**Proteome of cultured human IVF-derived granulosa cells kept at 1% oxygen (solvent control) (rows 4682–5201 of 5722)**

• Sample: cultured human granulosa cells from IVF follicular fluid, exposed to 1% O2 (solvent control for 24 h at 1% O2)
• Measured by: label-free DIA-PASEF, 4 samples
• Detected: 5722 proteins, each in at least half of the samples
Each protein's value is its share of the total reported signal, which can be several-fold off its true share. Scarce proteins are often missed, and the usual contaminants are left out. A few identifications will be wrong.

4682. HDDC2 [Q7Z4H3] — 18 ppm
4683. ISY1 [Q9ULR0] — 18 ppm
4684. RIPOR1 [Q6ZS17] — 18 ppm
4685. RPS19BP1 [Q86WX3] — 18 ppm
4686. PPP1R10 [Q96QC0] — 18 ppm
4687. VWA8 [A3KMH1] — 18 ppm
4688. INTS15 [Q96N11] — 18 ppm
4689. GALNT7 [Q86SF2] — 18 ppm
4690. ERO1B [Q86YB8] — 18 ppm
4691. TMEM126B [Q8IUX1] — 18 ppm
4692. AMIGO2 [Q86SJ2] — 18 ppm
4693. TYW5 [A2RUC4] — 18 ppm
4694. SYDE1 [Q6ZW31] — 18 ppm
4695. ARB2A [Q8WUF8] — 18 ppm
4696. ZNF275 [Q9NSD4] — 18 ppm
4697. DNAAF10 [Q96MX6] — 18 ppm
4698. EPPK1 [P58107] — 18 ppm
4699. CYGB [Q8WWM9] — 18 ppm, seen in 3 of 4
4700. WDR81 [Q562E7] — 18 ppm
4701. KDM5B [Q9UGL1] — 18 ppm
4702. SLC30A6 [Q6NXT4] — 18 ppm
4703. ABCD4 [O14678] — 18 ppm
4704. METTL16 [Q86W50] — 18 ppm
4705. UTP25 [Q68CQ4] — 18 ppm
4706. LENG8 [Q96PV6] — 18 ppm
4707. ARHGEF40 [Q8TER5] — 18 ppm
4708. STON1 [Q9Y6Q2] — 18 ppm, seen in 3 of 4
4709. ABTB2 [Q8N961] — 17 ppm
4710. CEP170B [Q9Y4F5] — 17 ppm
4711. GNPAT [O15228] — 17 ppm
4712. SPTA1 [P02549] — 17 ppm
4713. DHX57 [Q6P158] — 17 ppm
4714. ULBP2 [Q9BZM5] — 17 ppm
4715. KIDINS220 [Q9ULH0] — 17 ppm
4716. TMEM68 [Q96MH6] — 17 ppm, seen in 3 of 4
4717. SRPK1 [Q96SB4] — 17 ppm
4718. PRG2 [P13727] — 17 ppm
4719. PRPSAP1 [Q14558] — 17 ppm
4720. EPB41L3 [Q9Y2J2] — 17 ppm
4721. BIRC3/BIRC2 [Q13489] — 17 ppm, seen in 3 of 4
4722. CA13 [Q8N1Q1] — 17 ppm
4723. INTS2 [Q9H0H0] — 17 ppm
4724. SCLY [Q96I15] — 17 ppm
4725. SPEN [Q96T58] — 17 ppm
4726. RANGRF [Q9HD47] — 17 ppm
4727. MGRN1 [O60291] — 17 ppm
4728. SLC46A2 [Q9BY10] — 17 ppm
4729. RBM15B [Q8NDT2] — 17 ppm
4730. UPF2 [Q9HAU5] — 17 ppm
4731. KYNU [Q16719] — 17 ppm
4732. GET4 [Q7L5D6] — 17 ppm
4733. INSR [P06213] — 17 ppm
4734. PARVB [Q9HBI1] — 17 ppm
4735. NDUFAF5 [Q5TEU4] — 17 ppm
4736. SORBS3 [O60504] — 17 ppm
4737. PEX13 [Q92968] — 17 ppm
4738. ZNF281 [Q9Y2X9] — 17 ppm
4739. MARS2 [Q96GW9] — 17 ppm
4740. RDH12 [Q96NR8] — 17 ppm, seen in 3 of 4
4741. ENGASE [Q8NFI3] — 17 ppm, seen in 3 of 4
4742. MTM1 [Q13496] — 17 ppm
4743. PIEZO1 [Q92508] — 17 ppm
4744. PKD2 [Q13563] — 17 ppm
4745. SNX7 [Q9UNH6] — 17 ppm
4746. RFLNA [Q6ZTI6] — 17 ppm
4747. NUP42 [O15504] — 17 ppm
4748. HSP90AA4P [Q58FG1] — 17 ppm
4749. WDFY3 [Q8IZQ1] — 17 ppm
4750. GTF3C5 [Q9Y5Q8] — 17 ppm
4751. MAGED1 [Q9Y5V3] — 17 ppm
4752. ITPR3 [Q14573] — 17 ppm
4753. VAMP7 [P51809] — 17 ppm
4754. DCAF11 [Q8TEB1] — 17 ppm
4755. CTF1 [Q16619] — 17 ppm
4756. HMGA2 [P52926] — 17 ppm
4757. PDZD8 [Q8NEN9] — 17 ppm
4758. UCK2 [Q9BZX2] — 17 ppm
4759. ERCC5 [P28715] — 17 ppm
4760. CEP43 [O95684] — 17 ppm
4761. NPR2 [P20594] — 17 ppm
4762. EPN2 [O95208] — 17 ppm
4763. PRKAA2 [P54646] — 17 ppm
4764. TYK2 [P29597] — 17 ppm
4765. RSBN1 [Q5VWQ0] — 17 ppm
4766. RAB2B [Q8WUD1] — 17 ppm
4767. ZNF346 [Q9UL40] — 17 ppm
4768. CDKN2B [P42772] — 17 ppm
4769. CCDC12 [Q8WUD4] — 17 ppm
4770. CAPN7 [Q9Y6W3] — 17 ppm
4771. DNAJC17 [Q9NVM6] — 17 ppm, seen in 3 of 4
4772. RAB1A [P62820] — 17 ppm
4773. MAP4K5 [Q9Y4K4] — 17 ppm
4774. TRIM38 [O00635] — 17 ppm
4775. UEVLD [Q8IX04] — 17 ppm
4776. WDR59 [Q6PJI9] — 17 ppm
4777. TUT7 [Q5VYS8] — 17 ppm
4778. AARS2 [Q5JTZ9] — 17 ppm
4779. BBX [Q8WY36] — 17 ppm
4780. TRIM47 [Q96LD4] — 17 ppm
4781. LMAN2L [Q9H0V9] — 17 ppm
4782. CAMK2G [Q13555] — 17 ppm
4783. NOSTRIN [Q8IVI9] — 17 ppm
4784. RUFY3 [Q7L099] — 17 ppm
4785. FOXRED1 [Q96CU9] — 17 ppm
4786. SPECC1 [Q5M775] — 17 ppm
4787. MRPL44 [Q9H9J2] — 17 ppm
4788. SENP3 [Q9H4L4] — 17 ppm
4789. ACSF3 [Q4G176] — 17 ppm
4790. NKAP [Q8N5F7] — 16 ppm
4791. STEEP1 [Q9H5V9] — 16 ppm
4792. GTPBP6 [O43824] — 16 ppm
4793. C8orf33 [Q9H7E9] — 16 ppm
4794. GALK2 [Q01415] — 16 ppm
4795. KDM4A [O75164] — 16 ppm, seen in 3 of 4
4796. MEST [Q5EB52] — 16 ppm, seen in 3 of 4
4797. FBXO38 [Q6PIJ6] — 16 ppm
4798. MRPL48 [Q96GC5] — 16 ppm
4799. PARP14 [Q460N5] — 16 ppm
4800. SENP1 [Q9P0U3] — 16 ppm
4801. REEP4 [Q9H6H4] — 16 ppm, seen in 3 of 4
4802. AP4B1 [Q9Y6B7] — 16 ppm
4803. FER [P16591] — 16 ppm
4804. VPS53 [Q5VIR6] — 16 ppm
4805. DCUN1D3 [Q8IWE4] — 16 ppm
4806. SNX14 [Q9Y5W7] — 16 ppm
4807. NCOR1 [O75376] — 16 ppm
4808. METTL2B [Q6P1Q9] — 16 ppm, seen in 3 of 4
4809. CLYBL [Q8N0X4] — 16 ppm
4810. CDC23 [Q9UJX2] — 16 ppm
4811. FAM177A1 [Q8N128] — 16 ppm
4812. E2F4 [Q16254] — 16 ppm
4813. DHX8 [Q14562] — 16 ppm
4814. PRKAB1 [Q9Y478] — 16 ppm
4815. CUL9 [Q8IWT3] — 16 ppm
4816. URB2 [Q14146] — 16 ppm
4817. L2HGDH [Q9H9P8] — 16 ppm
4818. TPRKB [Q9Y3C4] — 16 ppm, seen in 3 of 4
4819. ABLIM1 [O14639] — 16 ppm
4820. GTF2H4 [Q92759] — 16 ppm
4821. DAGLB [Q8NCG7] — 16 ppm
4822. GPATCH11 [Q8N954] — 16 ppm
4823. DENND4A [Q7Z401] — 16 ppm
4824. DDX51 [Q8N8A6] — 16 ppm
4825. GEMIN8 [Q9NWZ8] — 16 ppm
4826. M6PR [P20645] — 16 ppm
4827. TRIM5 [Q9C035] — 16 ppm
4828. SLC44A1 [Q8WWI5] — 16 ppm
4829. RPUSD2 [Q8IZ73] — 16 ppm
4830. RNF25 [Q96BH1] — 16 ppm
4831. TSPYL5 [Q86VY4] — 16 ppm
4832. RPS6KB1 [P23443] — 16 ppm, seen in 3 of 4
4833. RAPGEF4 [Q8WZA2] — 16 ppm
4834. PPHLN1 [Q8NEY8] — 16 ppm
4835. NT5C [Q8TCD5] — 16 ppm
4836. MIOS [Q9NXC5] — 16 ppm
4837. DOCK8 [Q8NF50] — 16 ppm
4838. GEMIN6 [Q8WXD5] — 16 ppm
4839. DDX10 [Q13206] — 16 ppm
4840. MRGBP [Q9NV56] — 16 ppm
4841. VCAN [P13611] — 16 ppm
4842. RABEPK [Q7Z6M1] — 16 ppm
4843. DOCK10 [Q96BY6] — 16 ppm
4844. NSUN5 [Q96P11] — 16 ppm, seen in 3 of 4
4845. MAEA [Q7L5Y9] — 16 ppm
4846. NIBAN1 [Q9BZQ8] — 16 ppm
4847. MSTO1 [Q9BUK6] — 16 ppm
4848. EXT2 [Q93063] — 16 ppm
4849. COG8 [Q96MW5] — 16 ppm
4850. TTC9 [Q92623] — 16 ppm
4851. RBPMS [Q93062] — 16 ppm, seen in 3 of 4
4852. KAT7 [O95251] — 16 ppm
4853. TFB1M [Q8WVM0] — 16 ppm
4854. FGD4 [Q96M96] — 16 ppm
4855. CSNK1A1 [P48729] — 16 ppm
4856. SLC35E2B [P0CK96] — 16 ppm
4857. NLRP2 [Q9NX02] — 16 ppm
4858. BLTP3A [Q6BDS2] — 16 ppm
4859. VPS8 [Q8N3P4] — 16 ppm
4860. LMBRD1 [Q9NUN5] — 16 ppm
4861. FBXW5 [Q969U6] — 16 ppm
4862. MEF2D [Q14814] — 16 ppm
4863. PCSK6 [P29122] — 16 ppm
4864. MKRN1 [Q9UHC7] — 16 ppm
4865. COL12A1 [Q99715] — 16 ppm
4866. MGMT [P16455] — 16 ppm
4867. ERAP2 [Q6P179] — 16 ppm
4868. ATP2A3 [Q93084] — 16 ppm
4869. SMG6 [Q86US8] — 16 ppm
4870. CASKIN2 [Q8WXE0] — 15 ppm
4871. LGMN [Q99538] — 15 ppm
4872. HYPK [Q9NX55] — 15 ppm
4873. CAMSAP1 [Q5T5Y3] — 15 ppm
4874. GDE1 [Q9NZC3] — 15 ppm
4875. SPTBN2 [O15020] — 15 ppm
4876. NIFK [Q9BYG3] — 15 ppm
4877. TMEM128 [Q5BJH2] — 15 ppm
4878. C7orf25 [Q9BPX7] — 15 ppm, seen in 3 of 4
4879. USP32 [Q8NFA0] — 15 ppm
4880. TANGO2 [Q6ICL3] — 15 ppm
4881. RILPL1 [Q5EBL4] — 15 ppm
4882. SNX29 [Q8TEQ0] — 15 ppm
4883. DNAJC21 [Q5F1R6] — 15 ppm
4884. ZNF800 [Q2TB10] — 15 ppm, seen in 3 of 4
4885. MYO19 [Q96H55] — 15 ppm
4886. CCDC69 [A6NI79] — 15 ppm
4887. EMSY [Q7Z589] — 15 ppm
4888. WWOX [Q9NZC7] — 15 ppm
4889. DOCK9 [Q9BZ29] — 15 ppm
4890. ESF1 [Q9H501] — 15 ppm
4891. CYBB [P04839] — 15 ppm
4892. MAN2C1 [Q9NTJ4] — 15 ppm
4893. SP3 [Q02447] — 15 ppm
4894. GALNT4 [Q8N4A0] — 15 ppm
4895. BMPR2 [Q13873] — 15 ppm
4896. TUBGCP3 [Q96CW5] — 15 ppm
4897. NR2C2 [P49116] — 15 ppm
4898. NTMT1 [Q9BV86] — 15 ppm
4899. GNL2 [Q13823] — 15 ppm
4900. CSTF2T [Q9H0L4] — 15 ppm
4901. RND3 [P61587] — 15 ppm
4902. ARNT [P27540] — 15 ppm
4903. MED1 [Q15648] — 15 ppm
4904. CPNE8 [Q86YQ8] — 15 ppm
4905. RMND1 [Q9NWS8] — 15 ppm
4906. SPATS2 [Q86XZ4] — 15 ppm
4907. NSMCE3 [Q96MG7] — 15 ppm
4908. VPS50 [Q96JG6] — 15 ppm
4909. RNGTT [O60942] — 15 ppm
4910. MASP1 [P48740] — 15 ppm
4911. BLTP2 [Q14667] — 15 ppm
4912. SPATA20 [Q8TB22] — 15 ppm
4913. PPP2R5C [Q13362] — 15 ppm
4914. RAI1 [Q7Z5J4] — 15 ppm
4915. SUZ12 [Q15022] — 15 ppm
4916. DHRS7B [Q6IAN0] — 15 ppm
4917. PKP4 [Q99569] — 15 ppm
4918. SNX21 [Q969T3] — 15 ppm
4919. PTOV1 [Q86YD1] — 15 ppm
4920. SCML2 [Q9UQR0] — 15 ppm
4921. SRFBP1 [Q8NEF9] — 15 ppm
4922. ARHGAP31 [Q2M1Z3] — 15 ppm
4923. OSBP2 [Q969R2] — 15 ppm, seen in 3 of 4
4924. EVI5 [O60447] — 15 ppm
4925. UPF3B [Q9BZI7] — 15 ppm
4926. DPP10 [Q8N608] — 15 ppm
4927. GFER [P55789] — 15 ppm
4928. DHDDS [Q86SQ9] — 15 ppm
4929. CAVIN2 [O95810] — 15 ppm, seen in 3 of 4
4930. TAB3 [Q8N5C8] — 15 ppm
4931. MUL1 [Q969V5] — 15 ppm
4932. CFH [P08603] — 15 ppm
4933. ITGAM [P11215] — 15 ppm, seen in 3 of 4
4934. PIGO [Q8TEQ8] — 15 ppm
4935. ANKS1A [Q92625] — 15 ppm
4936. TAB2 [Q9NYJ8] — 15 ppm
4937. TSR3 [Q9UJK0] — 15 ppm
4938. BAG4 [O95429] — 15 ppm
4939. EXOSC5 [Q9NQT4] — 15 ppm
4940. PLPP1 [O14494] — 15 ppm
4941. SRR [Q9GZT4] — 15 ppm
4942. CWC27 [Q6UX04] — 15 ppm
4943. TSC1 [Q92574] — 15 ppm
4944. PRPF39 [Q86UA1] — 15 ppm
4945. TSPYL1 [Q9H0U9] — 15 ppm
4946. WRAP53 [Q9BUR4] — 15 ppm, seen in 3 of 4
4947. UBE2G1 [P62253] — 15 ppm
4948. SIRT1 [Q96EB6] — 15 ppm
4949. COX11 [Q9Y6N1] — 15 ppm
4950. ZMYM2 [Q9UBW7] — 15 ppm
4951. XYLT2 [Q9H1B5] — 15 ppm
4952. C5orf24 [Q7Z6I8] — 15 ppm
4953. TOR2A [Q5JU69] — 15 ppm
4954. ITM2C [Q9NQX7] — 15 ppm
4955. CTU1 [Q7Z7A3] — 15 ppm
4956. PDGFC [Q9NRA1] — 15 ppm
4957. RGS10 [O43665] — 15 ppm
4958. TIMM10B [Q9Y5J6] — 15 ppm
4959. MLST8 [Q9BVC4] — 15 ppm
4960. SYNJ2 [O15056] — 14 ppm
4961. MAGI1 [Q96QZ7] — 14 ppm
4962. WDR54 [Q9H977] — 14 ppm
4963. STX11 [O75558] — 14 ppm
4964. IREB2 [P48200] — 14 ppm
4965. GUF1 [Q8N442] — 14 ppm
4966. LMO7 [Q8WWI1] — 14 ppm
4967. PHF14 [O94880] — 14 ppm
4968. PPP2R1B [P30154] — 14 ppm, seen in 3 of 4
4969. IRF9 [Q00978] — 14 ppm
4970. RBMX2 [Q9Y388] — 14 ppm
4971. DDHD2 [O94830] — 14 ppm
4972. SIPA1L1 [O43166] — 14 ppm
4973. LENG9 [Q96B70] — 14 ppm
4974. SRGAP1 [Q7Z6B7] — 14 ppm
4975. MRPL49 [Q13405] — 14 ppm
4976. ELP5 [Q8TE02] — 14 ppm
4977. AGO3 [Q9H9G7] — 14 ppm
4978. SUPT7L [O94864] — 14 ppm
4979. BRD2 [P25440] — 14 ppm
4980. C9orf78 [Q9NZ63] — 14 ppm
4981. TOR4A [Q9NXH8] — 14 ppm
4982. KDELR1 [P24390] — 14 ppm
4983. GTF2E2 [P29084] — 14 ppm
4984. ATP8A1 [Q9Y2Q0] — 14 ppm
4985. MPHOSPH8 [Q99549] — 14 ppm
4986. SMARCD3 [Q6STE5] — 14 ppm
4987. CDK7 [P50613] — 14 ppm
4988. RNF167 [Q9H6Y7] — 14 ppm
4989. TMEM161A [Q9NX61] — 14 ppm
4990. GRK5 [P34947] — 14 ppm
4991. RLF [Q13129] — 14 ppm
4992. MKLN1 [Q9UL63] — 14 ppm
4993. SECISBP2L [Q93073] — 14 ppm
4994. NUDT4 [Q9NZJ9] — 14 ppm
4995. CLK3 [P49761] — 14 ppm
4996. MRPL20 [Q9BYC9] — 14 ppm
4997. MAP3K7 [O43318] — 14 ppm
4998. AKAP10 [O43572] — 14 ppm
4999. VWA5A [O00534] — 14 ppm, seen in 3 of 4
5000. RSRC1 [Q96IZ7] — 14 ppm
5001. UBR2 [Q8IWV8] — 14 ppm
5002. EPHA4 [P54764] — 14 ppm
5003. DUS2 [Q9NX74] — 14 ppm
5004. TRIP13 [Q15645] — 14 ppm
5005. KCTD9 [Q7L273] — 14 ppm
5006. MYO5A [Q9Y4I1] — 14 ppm
5007. TENM3 [Q9P273] — 14 ppm
5008. KIAA1191 [Q96A73] — 14 ppm
5009. KIF13A [Q9H1H9] — 14 ppm
5010. GPSM1 [Q86YR5] — 14 ppm
5011. HVCN1 [Q96D96] — 14 ppm
5012. RNASE3 [P12724] — 14 ppm
5013. PDPK1 [O15530] — 14 ppm
5014. ERGIC2 [Q96RQ1] — 14 ppm
5015. TBRG4 [Q969Z0] — 14 ppm
5016. AGTPBP1 [Q9UPW5] — 14 ppm
5017. NFX1 [Q12986] — 14 ppm
5018. SNX33 [Q8WV41] — 14 ppm
5019. B4GAT1 [O43505] — 14 ppm
5020. RXRB [P28702] — 14 ppm
5021. IMPACT [Q9P2X3] — 14 ppm
5022. ACSL5 [Q9ULC5] — 14 ppm, seen in 3 of 4
5023. ARID4B [Q4LE39] — 14 ppm
5024. PHAF1 [Q9BSU1] — 14 ppm
5025. MYO9A [B2RTY4] — 14 ppm
5026. EIF4ENIF1 [Q9NRA8] — 14 ppm
5027. CHMP2A [O43633] — 14 ppm
5028. DEGS1 [O15121] — 14 ppm
5029. GALNT18 [Q6P9A2] — 14 ppm
5030. EP400 [Q96L91] — 14 ppm
5031. VASN [Q6EMK4] — 14 ppm
5032. NDRG4 [Q9ULP0] — 14 ppm
5033. PAXX [Q9BUH6] — 14 ppm
5034. CYP27B1 [O15528] — 14 ppm, seen in 2 of 4
5035. METTL15 [A6NJ78] — 14 ppm
5036. SNX11 [Q9Y5W9] — 14 ppm, seen in 3 of 4
5037. CARD11 [Q9BXL7] — 14 ppm, seen in 3 of 4
5038. SIRT2 [Q8IXJ6] — 14 ppm
5039. PNCK [Q6P2M8] — 14 ppm
5040. ZFAND6 [Q6FIF0] — 14 ppm
5041. OAS2 [P29728] — 14 ppm, seen in 3 of 4
5042. ZFAND5 [O76080] — 14 ppm
5043. UTP3 [Q9NQZ2] — 14 ppm
5044. C17orf75 [Q9HAS0] — 14 ppm
5045. NFAT5 [O94916] — 14 ppm
5046. AP5Z1 [O43299] — 14 ppm
5047. NEXN [Q0ZGT2] — 14 ppm
5048. HOMEZ [Q8IX15] — 14 ppm, seen in 3 of 4
5049. RCOR3 [Q9P2K3] — 14 ppm
5050. MCC [P23508] — 14 ppm
5051. PIGX [Q8TBF5] — 14 ppm
5052. NF2 [P35240] — 14 ppm
5053. DAXX [Q9UER7] — 14 ppm
5054. INPP1 [P49441] — 14 ppm
5055. MINK1 [Q8N4C8] — 14 ppm
5056. MTMR12 [Q9C0I1] — 14 ppm
5057. TMEM50A [O95807] — 14 ppm
5058. PSME3IP1 [Q9GZU8] — 14 ppm
5059. TRIM26 [Q12899] — 14 ppm
5060. NAGPA [Q9UK23] — 13 ppm
5061. REEP3 [Q6NUK4] — 13 ppm
5062. LRCH2 [Q5VUJ6] — 13 ppm
5063. RNF123 [Q5XPI4] — 13 ppm
5064. RNASEL [Q05823] — 13 ppm
5065. SERPINA9 [Q86WD7] — 13 ppm
5066. APBB1 [O00213] — 13 ppm
5067. ACBD6 [Q9BR61] — 13 ppm
5068. CNTNAP1 [P78357] — 13 ppm
5069. GAN [Q9H2C0] — 13 ppm
5070. CRLF3 [Q8IUI8] — 13 ppm
5071. RPTN [Q6XPR3] — 13 ppm, seen in 3 of 4
5072. HLA-DRA [P01903] — 13 ppm
5073. NRP1 [O14786] — 13 ppm
5074. CHMP6 [Q96FZ7] — 13 ppm
5075. ERN1 [O75460] — 13 ppm
5076. TRAPPC12 [Q8WVT3] — 13 ppm
5077. SLC12A7 [Q9Y666] — 13 ppm
5078. SLU7 [O95391] — 13 ppm
5079. FOXL2 [P58012] — 13 ppm, seen in 3 of 4
5080. XPO4 [Q9C0E2] — 13 ppm
5081. ACE2 [Q9BYF1] — 13 ppm, seen in 3 of 4
5082. RRAS2 [P62070] — 13 ppm
5083. TBC1D9 [Q6ZT07] — 13 ppm
5084. SBNO1 [A3KN83] — 13 ppm
5085. VPS13D [Q5THJ4] — 13 ppm
5086. POLD3 [Q15054] — 13 ppm
5087. GPRASP2 [Q96D09] — 13 ppm
5088. SLC27A2 [O14975] — 13 ppm, seen in 2 of 4
5089. ABCA8 [O94911] — 13 ppm
5090. CHD8 [Q9HCK8] — 13 ppm
5091. WDR45B [Q5MNZ6] — 13 ppm
5092. LYSMD1 [Q96S90] — 13 ppm
5093. HARS2 [P49590] — 13 ppm
5094. MPHOSPH10 [O00566] — 13 ppm
5095. SLC7A1 [P30825] — 13 ppm
5096. ZYG11B [Q9C0D3] — 13 ppm
5097. MTPAP [Q9NVV4] — 13 ppm
5098. COMMD9 [Q9P000] — 13 ppm
5099. SH3BP5L [Q7L8J4] — 13 ppm
5100. YEATS2 [Q9ULM3] — 13 ppm
5101. ADCY9 [O60503] — 13 ppm
5102. MLH1 [P40692] — 13 ppm
5103. ATP13A3 [Q9H7F0] — 13 ppm
5104. UNK [Q9C0B0] — 13 ppm
5105. TARS3 [A2RTX5] — 13 ppm
5106. POMP [Q9Y244] — 13 ppm, seen in 3 of 4
5107. DNAJA4 [Q8WW22] — 13 ppm
5108. RUFY2 [Q8WXA3] — 13 ppm
5109. ZNF384 [Q8TF68] — 13 ppm
5110. NR2C2AP [Q86WQ0] — 13 ppm
5111. AKAP11 [Q9UKA4] — 13 ppm
5112. IFIT3 [O14879] — 13 ppm, seen in 3 of 4
5113. CD74 [P04233] — 13 ppm
5114. TNRC6B [Q9UPQ9] — 13 ppm
5115. COMMD8 [Q9NX08] — 13 ppm
5116. PTK2B [Q14289] — 13 ppm
5117. MRPS2 [Q9Y399] — 13 ppm
5118. ABCA2 [Q9BZC7] — 13 ppm
5119. APLP2 [Q06481] — 13 ppm
5120. RNF13 [O43567] — 13 ppm
5121. MRRF [Q96E11] — 13 ppm
5122. NUS1 [Q96E22] — 13 ppm
5123. MAP2K7 [O14733] — 13 ppm
5124. NAA16 [Q6N069] — 13 ppm
5125. TRIM3 [O75382] — 13 ppm, seen in 3 of 4
5126. HIF1AN [Q9NWT6] — 13 ppm
5127. ACTR5 [Q9H9F9] — 13 ppm
5128. SLC38A2 [Q96QD8] — 13 ppm
5129. HMG20A [Q9NP66] — 13 ppm
5130. CFAP410 [O43822] — 13 ppm
5131. ALDH3B1 [P43353] — 13 ppm
5132. RCC1L [Q96I51] — 13 ppm
5133. ATF7IP [Q6VMQ6] — 13 ppm, seen in 3 of 4
5134. UIMC1 [Q96RL1] — 13 ppm
5135. PARS2 [Q7L3T8] — 13 ppm
5136. MRPL45 [Q9BRJ2] — 13 ppm, seen in 3 of 4
5137. AGFG2 [O95081] — 13 ppm
5138. VHL [P40337] — 13 ppm
5139. DDX60 [Q8IY21] — 13 ppm
5140. RNF220 [Q5VTB9] — 13 ppm
5141. CXXC1 [Q9P0U4] — 13 ppm
5142. DHRS13 [Q6UX07] — 13 ppm
5143. AREG [P15514] — 13 ppm
5144. SHROOM2 [Q13796] — 13 ppm
5145. EHBP1 [Q8NDI1] — 13 ppm
5146. PLAUR [Q03405] — 12 ppm
5147. ATP5IF1 [Q9UII2] — 12 ppm
5148. GNA15 [P30679] — 12 ppm, seen in 3 of 4
5149. ITFG2 [Q969R8] — 12 ppm
5150. GNPTAB [Q3T906] — 12 ppm
5151. ACOX2 [Q99424] — 12 ppm
5152. HDAC3 [O15379] — 12 ppm
5153. USP25 [Q9UHP3] — 12 ppm
5154. NFYC [Q13952] — 12 ppm
5155. VEZT [Q9HBM0] — 12 ppm
5156. DIP2A [Q14689] — 12 ppm
5157. TRAM2 [Q15035] — 12 ppm
5158. GBP7 [Q8N8V2] — 12 ppm
5159. SPAG4 [Q9NPE6] — 12 ppm
5160. TMPRSS11D [O60235] — 12 ppm
5161. BRAP [Q7Z569] — 12 ppm
5162. AP5B1 [Q2VPB7] — 12 ppm
5163. UBE2F [Q969M7] — 12 ppm
5164. TMEM132A [Q24JP5] — 12 ppm
5165. SMIM12 [Q96EX1] — 12 ppm
5166. PTPRK [Q15262] — 12 ppm
5167. MED17 [Q9NVC6] — 12 ppm
5168. SLC44A2 [Q8IWA5] — 12 ppm
5169. NCR3LG1 [Q68D85] — 12 ppm
5170. MTMR9 [Q96QG7] — 12 ppm
5171. NSMCE4A [Q9NXX6] — 12 ppm
5172. GPR180 [Q86V85] — 12 ppm
5173. RPAP2 [Q8IXW5] — 12 ppm
5174. UBR7 [Q8N806] — 12 ppm
5175. CRYL1 [Q9Y2S2] — 12 ppm, seen in 3 of 4
5176. TARBP2 [Q15633] — 12 ppm
5177. TENT4B [Q8NDF8] — 12 ppm, seen in 3 of 4
5178. XPO6 [Q96QU8] — 12 ppm
5179. Mgu [P10746] — 12 ppm
5180. HELZ [P42694] — 12 ppm
5181. AKT2 [P31751] — 12 ppm
5182. SLC16A7 [O60669] — 12 ppm
5183. SPTB [P11277] — 12 ppm
5184. ZNF330 [Q9Y3S2] — 12 ppm
5185. SNX8 [Q9Y5X2] — 12 ppm
5186. MAP3K2 [Q9Y2U5] — 12 ppm
5187. XPC [Q01831] — 12 ppm
5188. LGALS9 [O00182] — 12 ppm, seen in 3 of 4
5189. PARP9 [Q8IXQ6] — 12 ppm
5190. PDE5A [O76074] — 12 ppm
5191. SNTB1 [Q13884] — 12 ppm
5192. ARID5B [Q14865] — 12 ppm
5193. THEMIS2 [Q5TEJ8] — 12 ppm
5194. RIF1 [Q5UIP0] — 12 ppm
5195. BAZ2A [Q9UIF9] — 12 ppm
5196. DUS3L [Q96G46] — 12 ppm
5197. PLD2 [O14939] — 12 ppm
5198. IL17RA [Q96F46] — 12 ppm
5199. CLDN1 [O95832] — 12 ppm
5200. SMPD2 [O60906] — 12 ppm
5201. TTC5 [Q8N0Z6] — 12 ppm